## PC 18:5_26:6

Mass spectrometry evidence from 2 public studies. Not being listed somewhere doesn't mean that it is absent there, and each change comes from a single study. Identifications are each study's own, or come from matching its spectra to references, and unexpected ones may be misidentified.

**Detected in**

  liver (Mus musculus) — 1 study
  blood plasma (Mus musculus) — 1 study

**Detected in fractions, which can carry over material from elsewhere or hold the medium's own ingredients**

  skeletal muscle, mitochondria (Mus musculus) — 1 study